Title: CCDC85A (Coiled-coil domain-containing protein 85A), Homo sapiens

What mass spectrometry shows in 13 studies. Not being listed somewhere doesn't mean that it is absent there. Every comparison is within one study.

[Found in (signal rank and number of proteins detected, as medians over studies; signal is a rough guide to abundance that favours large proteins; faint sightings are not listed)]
- SW1463 cells | rank 3000 of 8600 (1 study)
- prefrontal cortex | rank 3800 of 8500 (1 study)
- prostate cancer cells | rank 4800 of 9600 (1 study)
- articular chondrocytes | rank 5000 of 7200 (1 study)

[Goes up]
- replicative senescence vs proliferative — human IMR90 lung fibroblasts — 2.2× (n=4)
- day 60 vs day 5 of maturation, wild type — human iPSC-derived cardiomyocytes — quantified only in WT day 60 flat (n=3)

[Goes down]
- iPSC 201B7 vs parental dermal fibroblasts — human induced pluripotent stem cells 201B7 vs human dermal fibroblasts HDF1388 in culture — quantified only in Fibroblasts (n=3)
- day 60 vs day 5 of maturation, cTnC D65A mutant — human iPSC-derived cardiomyocytes — 2.8× (n=3)
- differentiation for 10 days vs undifferentiated, wild type — human SH-SY5Y neuroblastoma cells — 2× (n=3)

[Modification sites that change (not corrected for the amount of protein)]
- S255 phosphorylation (Q96PX6): okadaic acid vs untreated — human retinal pigment epithelial cells — 1.3× lower (n=3)
- S289 phosphorylation (Q96PX6): CT45 siRNA vs control siRNA, untreated — human 59M ovarian cancer cells — 4.2× higher (n=4)
- S300 phosphorylation (Q96PX6): differentiated adipocytes (solvent) vs preadipocytes — differentiated human SGBS adipocytes at day 12 vs human SGBS preadipocytes — quantified only in solvent (n=4)
- S313 phosphorylation (Q96PX6): DYRK1B-SFB overexpression (doxycycline, 36 h) vs DYRK1B control line — human RPE1 epithelial cells — 1.3× lower (n=2)
- S313 phosphorylation (Q96PX6): 2 µM rosiglitazone vs solvent control — differentiated human SGBS adipocytes at day 12 — 2.5× lower (n=4)
- S358 phosphorylation (Q96PX6): okadaic acid vs untreated — human retinal pigment epithelial cells — 1.4× lower (n=3)
- S369 phosphorylation (Q96PX6): DYRK1A(WT)-SFB overexpression vs parental — human RPE-1 retinal pigment epithelial cells — 1.8× lower (n=4)
- S369 phosphorylation (Q96PX6): kinase-dead DYRK1A(K188R)-SFB vs wild-type DYRK1A-SFB overexpression — human RPE-1 retinal pigment epithelial cells — 2× higher (n=4)